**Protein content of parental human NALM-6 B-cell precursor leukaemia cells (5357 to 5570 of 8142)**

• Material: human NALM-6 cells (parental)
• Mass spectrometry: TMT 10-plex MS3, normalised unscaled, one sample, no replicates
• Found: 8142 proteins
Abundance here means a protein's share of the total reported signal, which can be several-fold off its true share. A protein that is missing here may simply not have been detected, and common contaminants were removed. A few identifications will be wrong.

rank,gene,abundance (ppm)
5357,EOGT,27
5358,GMEB2,27
5359,ZNF787,27
5360,KIFAP3,27
5361,MAFK,27
5362,NUDT19,27
5363,PPM1D,27
5364,CASP9,27
5365,SLC38A10,27
5366,TTC9C,27
5367,ITM2B,27
5368,CEP76,27
5369,SDCCAG8,27
5370,HMBOX1,27
5371,PDCD7,27
5372,PANX1,27
5373,ZNF770,27
5374,FOXJ3,27
5375,RFX3,27
5376,CDC6,27
5377,MRPS16,27
5378,FASTKD3,27
5379,SPART,27
5380,KANSL2,27
5381,TMEM222,27
5382,SLC9A7,27
5383,CCDC97,27
5384,CKS1B,27
5385,PBX2,27
5386,GFOD1,27
5387,SLC2A5,26
5388,ATG13,26
5389,C5orf24,26
5390,DCAF16,26
5391,NME1,26
5392,RPS6KC1,26
5393,DCAKD,26
5394,ATP5MD,26
5395,GPR75-ASB3,26
5396,RPS19BP1,26
5397,GALT,26
5398,THTPA,26
5399,RBMXL1,26
5400,S100A4,26
5401,MRPL54,26
5402,MTMR2,26
5403,C18orf21,26
5404,SFXN2,26
5405,S100A10,26
5406,ASPH,26
5407,MTFR1,26
5408,TAF3,26
5409,TRIM14,26
5410,TCEANC2,26
5411,TMUB2,26
5412,IFRD2,26
5413,AZGP1,26
5414,PPM1E,26
5415,SLC20A1,26
5416,TRAPPC1,26
5417,DERL1,26
5418,CENPP,26
5419,HSPBAP1,26
5420,PDP1,26
5421,DNMT3A,26
5422,C15orf39,26
5423,ARL15,26
5424,ZNF670,26
5425,MED7,26
5426,TOR1B,26
5427,DENND4B,26
5428,KIF1C,26
5429,SUV39H2,26
5430,RALGPS2,26
5431,IFITM2,26
5432,GNG5,26
5433,ABCD1,26
5434,L3MBTL2,26
5435,ING3,26
5436,TRADD,26
5437,SENP7,26
5438,PDF,26
5439,HSPG2,26
5440,CHKA,26
5441,USP46,26
5442,HLA-E,26
5443,SH3BP5L,26
5444,MAPK7,26
5445,ZNF385A,26
5446,ALKBH3,26
5447,RFWD3,26
5448,PFKFB3,26
5449,GABPB1,26
5450,IFIT2,25
5451,NCOA1,25
5452,GPS2,25
5453,AGAP3,25
5454,CA8,25
5455,LYPLAL1,25
5456,PLD4,25
5457,PCGF5,25
5458,MTFR1L,25
5459,ARHGAP12,25
5460,SREK1IP1,25
5461,LMTK2,25
5462,CDC26,25
5463,TFDP1,25
5464,KCTD9,25
5465,ALG11,25
5466,CDKN2C,25
5467,HDAC6,25
5468,NOP10,25
5469,STK17B,25
5470,SESN1,25
5471,SLC27A1,25
5472,MANBA,25
5473,RENBP,25
5474,ABI2,25
5475,CENPS,25
5476,RBL2,25
5477,AKNA,25
5478,CTNNAL1,25
5479,LLGL2,25
5480,C1orf50,25
5481,INPP5F,25
5482,CIR1,25
5483,SPRYD7,25
5484,ZBED1,25
5485,TRIO,25
5486,DNAJB2,25
5487,SLC25A25,25
5488,JAK2,25
5489,KDELR1,25
5490,CENPL,25
5491,MAN2C1,25
5492,NDUFC1,25
5493,CYLD,25
5494,ZNF574,25
5495,C20orf27,25
5496,MAPKAPK5,25
5497,AGPAT3,25
5498,GPBP1,25
5499,KDM4C,25
5500,DTX1,25
5501,SEC14L1,25
5502,RBFA,25
5503,FAM204A,25
5504,IFT81,25
5505,PDE4DIP,25
5506,COX18,25
5507,TOM1L2,25
5508,STARD3,24
5509,EEF1AKMT2,24
5510,RPL36AL,24
5511,IFT27,24
5512,ITM2C,24
5513,SCLT1,24
5514,MLST8,24
5515,PPP1R14B,24
5516,INIP,24
5517,NFIX,24
5518,SS18,24
5519,LIPA,24
5520,PPP3CB,24
5521,RAB30,24
5522,TANK,24
5523,CHST14,24
5524,LYRM7,24
5525,FSD1,24
5526,TMEM205,24
5527,ABRACL,24
5528,TPST2,24
5529,RAP1GAP2,24
5530,SLX4,24
5531,EXT2,24
5532,TBC1D31,24
5533,RNF10,24
5534,SSX2IP,24
5535,CDT1,24
5536,AHCYL2,24
5537,SH3PXD2B,24
5538,SMAD5,24
5539,CRTC1,24
5540,FBXL3,24
5541,CASP10,24
5542,C6orf106,24
5543,TXNDC16,24
5544,PALM,24
5545,ABHD11,24
5546,PLD3,24
5547,FBXO45,24
5548,MED21,24
5549,ARVCF,24
5550,TMEM192,24
5551,PSTPIP2,24
5552,ASXL2,24
5553,CIB1,24
5554,MAN2A2,24
5555,CRTC2,24
5556,NECAP1,24
5557,C3orf58,24
5558,ABL2,24
5559,MTFP1,24
5560,DSG2,24
5561,ARL6IP6,24
5562,RFX7,24
5563,SCO1,24
5564,FPGT,24
5565,TOR3A,24
5566,IGSF3,24
5567,ARID3B,24
5568,RNF34,24
5569,ASB6,24
5570,DLG3,24